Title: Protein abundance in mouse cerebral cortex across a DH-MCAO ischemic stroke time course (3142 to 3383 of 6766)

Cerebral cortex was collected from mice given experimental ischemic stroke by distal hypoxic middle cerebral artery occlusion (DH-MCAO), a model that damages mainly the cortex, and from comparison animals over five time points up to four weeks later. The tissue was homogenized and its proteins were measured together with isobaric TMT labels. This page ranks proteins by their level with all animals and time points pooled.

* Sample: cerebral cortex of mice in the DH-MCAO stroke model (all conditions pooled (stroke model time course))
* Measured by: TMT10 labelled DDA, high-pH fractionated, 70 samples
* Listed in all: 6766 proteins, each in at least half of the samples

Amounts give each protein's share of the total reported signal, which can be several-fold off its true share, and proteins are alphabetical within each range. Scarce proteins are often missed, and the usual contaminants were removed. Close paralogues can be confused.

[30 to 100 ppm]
* Aass – Alpha-aminoadipic semialdehyde synthase, mitochondrial
* Abcb1a – ATP-dependent translocase ABCB1
* Abhd16a – Phosphatidylserine lipase ABHD16A
* Abi3 – ABI gene family member 3
* Abracl – Costars family protein ABRACL
* Acox3 – Peroxisomal acyl-coenzyme A oxidase 3
* Acp2 – Lysosomal acid phosphatase
* Akr1b7 – Aldo-keto reductase family 1 member B7
* Akt2 – RAC-beta serine/threonine-protein kinase
* Amacr – Alpha-methylacyl-CoA racemase
* Amt – Aminomethyltransferase, mitochondrial
* Ankmy2 – Ankyrin repeat and MYND domain-containing protein 2
* Apbb1ip – Amyloid beta A4 precursor protein-binding family B member 1-interacting protein
* Appl2 – DCC-interacting protein 13-beta
* Arfgef1 – Brefeldin A-inhibited guanine nucleotide-exchange protein 1
* Ash2l – Set1/Ash2 histone methyltransferase complex subunit ASH2
* Atat1 – Alpha-tubulin N-acetyltransferase 1
* Atg2b – Autophagy-related protein 2 homolog B
* Atg5 – Autophagy protein 5
* Atp9a – Probable phospholipid-transporting ATPase IIA
* Bcas2 – Pre-mRNA-splicing factor SPF27
* Becn1 – Beclin-1
* Bod1l – Biorientation of chromosomes in cell division protein 1-like 1
* C9 – Complement component C9
* Cars2 – Probable cysteine--tRNA ligase, mitochondrial
* Ccdc47 – PAT complex subunit CCDC47
* Ccdc50 – Coiled-coil domain-containing protein 50
* Cd82 – CD82 antigen
* Cdc23 – Cell division cycle protein 23 homolog
* Cdc42ep4 – Cdc42 effector protein 4
* Cfi – Complement factor I
* Chac2 – Putative glutathione-specific gamma-glutamylcyclotransferase 2
* Champ1 – Chromosome alignment-maintaining phosphoprotein 1
* Chat – Choline O-acetyltransferase
* Chchd2 – Coiled-coil-helix-coiled-coil-helix domain-containing protein 2
* Chchd4 – Mitochondrial intermembrane space import and assembly protein 40
* Cops7b – COP9 signalosome complex subunit 7b
* Cpeb3 – Cytoplasmic polyadenylation element-binding protein 3
* Cpm – Carboxypeptidase M
* Crtac1 – Cartilage acidic protein 1
* Crybb1 – Beta-crystallin B1
* Cryzl2 – Quinone oxidoreductase-like protein 2
* Csdc2 – Cold shock domain-containing protein C2
* Csf1r – Macrophage colony-stimulating factor 1 receptor
* Ctnna1 – Catenin alpha-1
* Ctnnbl1 – Beta-catenin-like protein 1
* Ctsf – Cathepsin F
* D3Ertd751e – UPF0462 protein C4orf33 homolog
* Dbr1 – Lariat debranching enzyme
* Dcxr – L-xylulose reductase
* Dnajc19 – Mitochondrial import inner membrane translocase subunit TIM14
* Dock4 – Dedicator of cytokinesis protein 4
* Eif3k – Eukaryotic translation initiation factor 3 subunit K
* Elp3 – Elongator complex protein 3
* Emc7 – Endoplasmic reticulum membrane protein complex subunit 7
* Endod1 – Endonuclease domain-containing 1 protein
* Entpd1 – Ectonucleoside triphosphate diphosphohydrolase 1
* Eogt – EGF domain-specific O-linked N-acetylglucosamine transferase
* Ephx1 – Epoxide hydrolase 1
* Exoc6b – Exocyst complex component 6B
* Fabp4 – Fatty acid-binding protein, adipocyte
* Faf1 – FAS-associated factor 1
* Fam234b – Protein FAM234B
* Fdx2 – Ferredoxin-2, mitochondrial
* Fermt3 – Fermitin family homolog 3
* Fetub – Fetuin-B
* Fgfr1op2 – FGFR1 oncogene partner 2 homolog
* Fhit – Bis(5'-adenosyl)-triphosphatase
* Fry – Protein furry homolog
* Fxr2 – RNA-binding protein FXR2
* Gabrb3 – Gamma-aminobutyric acid receptor subunit beta-3
* Gabrg2 – Gamma-aminobutyric acid receptor subunit gamma-2
* Galns – N-acetylgalactosamine-6-sulfatase
* Galt – Galactose-1-phosphate uridylyltransferase
* Gatb – Glutamyl-tRNA(Gln) amidotransferase subunit B, mitochondrial
* Gba1 – Lysosomal acid glucosylceramidase
* Gigyf2 – GRB10-interacting GYF protein 2
* Gla – Alpha-galactosidase A
* Gng5 – Guanine nucleotide-binding protein G(I)/G(S)/G(O) subunit gamma-5
* Golph3 – Golgi phosphoprotein 3
* Gria1 – Glutamate receptor 1
* Gskip – GSK3B-interacting protein
* Gtf2a1 – Transcription initiation factor IIA subunit 1
* Gucy1a1 – Guanylate cyclase soluble subunit alpha-1
* H2-D1 – H-2 class I histocompatibility antigen, D-B alpha chain
* Hapln3 – Hyaluronan and proteoglycan link protein 3
* Hcn1 – Potassium/sodium hyperpolarization-activated cyclic nucleotide-gated channel 1
* Hepacam – Hepatic and glial cell adhesion molecule
* Hsd17b11 – Estradiol 17-beta-dehydrogenase 11
* Hspa13 – Heat shock 70 kDa protein 13
* Hspbp1 – Hsp70-binding protein 1
* Htra2 – Serine protease HTRA2, mitochondrial
* Igsf21 – Immunoglobulin superfamily member 21
* Ikbkg – NF-kappa-B essential modulator
* Inf2 – Inverted formin-2
* Iqsec2 – IQ motif and SEC7 domain-containing protein 2
* Itm2c – Integral membrane protein 2C
* Jakmip1 – Janus kinase and microtubule-interacting protein 1
* Jup – Junction plakoglobin
* Kank2 – KN motif and ankyrin repeat domain-containing protein 2
* Kiaa1549 – UPF0606 protein KIAA1549
* Klc4 – Kinesin light chain 4
* Limch1 – LIM and calponin homology domains-containing protein 1
* Lman2 – Vesicular integral-membrane protein VIP36
* Lrsam1 – E3 ubiquitin-protein ligase LRSAM1
* Lsm14b – Protein LSM14 homolog B
* Maip1 – m-AAA protease-interacting protein 1, mitochondrial
* Mef2d – Myocyte-specific enhancer factor 2D
* Mgst3 – Glutathione S-transferase 3, mitochondrial
* Mia3 – Transport and Golgi organization protein 1 homolog
* Micu3 – Calcium uptake protein 3, mitochondrial
* Mios – GATOR2 complex protein MIOS
* Mlec – Malectin
* Mlst8 – Target of rapamycin complex subunit LST8
* Mon2 – Protein MON2 homolog
* Mras – Ras-related protein M-Ras
* Mrpl19 – Large ribosomal subunit protein bL19m
* Mrpl24 – Large ribosomal subunit protein uL24m
* Mrpl3 – Large ribosomal subunit protein uL3m
* Mrpl44 – Large ribosomal subunit protein mL44
* Mrpl46 – Large ribosomal subunit protein mL46
* Mrpl58 – Large ribosomal subunit protein mL62
* Mrpl9 – Large ribosomal subunit protein bL9m
* Mrps28 – Small ribosomal subunit protein bS1m
* Mrps30 – Large ribosomal subunit protein mL65
* Mrps6 – Small ribosomal subunit protein bS6m
* Mtatp8 – ATP synthase F(0) complex subunit 8
* Mtfp1 – Mitochondrial fission process protein 1
* Mvk – Mevalonate kinase
* Naa30 – N-alpha-acetyltransferase 30
* Ncor2 – Nuclear receptor corepressor 2
* Ndufaf4 – NADH dehydrogenase [ubiquinone] 1 alpha subcomplex assembly factor 4
* Ndufb1 – NADH dehydrogenase [ubiquinone] 1 beta subcomplex subunit 1
* Ngp – Neutrophilic granule protein
* Niban2 – Protein Niban 2
* Nlgn2 – Neuroligin-2
* Nlgn4l – Neuroligin 4-like
* Nme3 – Nucleoside diphosphate kinase 3
* Nrip2 – Nuclear receptor-interacting protein 2
* Nup214 – Nuclear pore complex protein Nup214
* Nup62 – Nuclear pore glycoprotein p62
* Nup98 – Nuclear pore complex protein Nup98-Nup96
* Ociad1 – OCIA domain-containing protein 1
* Opa3 – Optic atrophy 3 protein homolog
* Osbpl10 – Oxysterol-binding protein-related protein 10
* Osbpl8 – Oxysterol-binding protein-related protein 8
* Osbpl9 – Oxysterol-binding protein-related protein 9
* P01864 – Ig gamma-2A chain C region secreted form
* Pank1 – Pantothenate kinase 1
* Pcid2 – PCI domain-containing protein 2
* Pds5b – Sister chromatid cohesion protein PDS5 homolog B
* Phka1 – Phosphorylase b kinase regulatory subunit alpha, skeletal muscle isoform
* Phyhd1 – Phytanoyl-CoA dioxygenase domain-containing protein 1
* Plek – Pleckstrin
* Plrg1 – Pleiotropic regulator 1
* Pnpla8 – Calcium-independent phospholipase A2-gamma
* Ppip5k1 – Inositol hexakisphosphate and diphosphoinositol-pentakisphosphate kinase 1
* Ppp1r12b – Protein phosphatase 1 regulatory subunit 12B
* Ppp1r13b – Apoptosis-stimulating of p53 protein 1
* Ppp1r37 – Protein phosphatase 1 regulatory subunit 37
* Ppp2cb – Serine/threonine-protein phosphatase 2A catalytic subunit beta isoform
* Ppp2r2c – Serine/threonine-protein phosphatase 2A 55 kDa regulatory subunit B gamma isoform
* Prkci – Protein kinase C iota type
* Prpf40b – Pre-mRNA-processing factor 40 homolog B
* Psmb8 – Proteasome subunit beta type-8
* Ptcd3 – Small ribosomal subunit protein mS39
* Ptprn2 – Receptor-type tyrosine-protein phosphatase N2
* Qrich1 – Transcriptional regulator QRICH1
* Rab8b – Ras-related protein Rab-8B
* Rabepk – Rab9 effector protein with kelch motifs
* Rabgef1 – Rab5 GDP/GTP exchange factor
* Rbbp6 – E3 ubiquitin-protein ligase RBBP6
* Reep5 – Receptor expression-enhancing protein 5
* Renbp – N-acylglucosamine 2-epimerase
* Rin1 – Ras and Rab interactor 1
* Rnf123 – E3 ubiquitin-protein ligase RNF123
* Rnf220 – E3 ubiquitin-protein ligase Rnf220
* Rock1 – Rho-associated protein kinase 1
* Rtf1 – RNA polymerase-associated protein RTF1 homolog
* S100a8 – Protein S100-A8
* Sat2 – Thialysine N-epsilon-acetyltransferase
* Scyl2 – SCY1-like protein 2
* Sdhaf2 – Succinate dehydrogenase assembly factor 2, mitochondrial
* Seh1l – Nucleoporin SEH1
* Selenom – Selenoprotein M
* Serpina3b – Serine protease inhibitor A3B
* Sf3b6 – Splicing factor 3B subunit 6
* Sgsm1 – Small G protein signaling modulator 1
* Slc17a6 – Vesicular glutamate transporter 2
* Slc25a1 – Tricarboxylate transport protein, mitochondrial
* Slc25a25 – Mitochondrial adenyl nucleotide antiporter SLC25A25
* Slirp – SRA stem-loop-interacting RNA-binding protein, mitochondrial
* Smad4 – Mothers against decapentaplegic homolog 4
* Smarcb1 – SWI/SNF-related matrix-associated actin-dependent regulator of chromatin subfamily B member 1
* Son – Protein SON
* Spag7 – Sperm-associated antigen 7
* Spock1 – Testican-1
* Ssr1 – Translocon-associated protein subunit alpha
* Ssr4 – Translocon-associated protein subunit delta
* Ssrp1 – FACT complex subunit SSRP1
* Ssu72 – RNA polymerase II subunit A C-terminal domain phosphatase SSU72
* Stambp – STAM-binding protein
* Stat3 – Signal transducer and activator of transcription 3
* Stt3a – Dolichyl-diphosphooligosaccharide--protein glycosyltransferase subunit STT3A
* Stt3b – Dolichyl-diphosphooligosaccharide--protein glycosyltransferase subunit STT3B
* Stx8 – Syntaxin-8
* Sumo3 – Small ubiquitin-related modifier 3
* Supt16h – FACT complex subunit SPT16
* Supt4h1b/Supt4h1a – Transcription elongation factor SPT4-B
* Tatdn1 – Deoxyribonuclease TATDN1
* Tbc1d15 – TBC1 domain family member 15
* Tbc1d9b – TBC1 domain family member 9B
* Tbcel – Tubulin-specific chaperone cofactor E-like protein
* Thnsl2 – Threonine synthase-like 2
* Thsd7a – Thrombospondin type-1 domain-containing protein 7A
* Timm10b – Mitochondrial import inner membrane translocase subunit Tim10 B
* Tle4/Tle1 – Transducin-like enhancer protein 4
* Tm9sf2 – Transmembrane 9 superfamily member 2
* Tmed8 – Protein TMED8
* Tmem263 – Transmembrane protein 263
* Tmod3 – Tropomodulin-3
* Tomm5 – Mitochondrial import receptor subunit TOM5 homolog
* Trappc13 – Trafficking protein particle complex subunit 13
* Trappc14 – Trafficking protein particle complex subunit 14
* Ttbk1 – Tau-tubulin kinase 1
* Tubb2b – Tubulin beta-2B chain
* Txndc9 – Thioredoxin domain-containing protein 9
* Tyw5 – tRNA wybutosine-synthesizing protein 5
* Ube2r2 – Ubiquitin-conjugating enzyme E2 R2
* Ubl7 – Ubiquitin-like protein 7
* Ubp1 – Upstream-binding protein 1
* Ufm1 – Ubiquitin-fold modifier 1
* Upp1 – Uridine phosphorylase 1
* Usp19 – Ubiquitin carboxyl-terminal hydrolase 19
* Usp46 – Ubiquitin carboxyl-terminal hydrolase 46
* Vac14 – Protein VAC14 homolog
* Vamp1 – Vesicle-associated membrane protein 1
* Vps36 – Vacuolar protein-sorting-associated protein 36
* Vps8 – Vacuolar protein sorting-associated protein 8 homolog
* Vtn – Vitronectin
* Zc3h18 – Zinc finger CCCH domain-containing protein 18
* Zfand6 – AN1-type zinc finger protein 6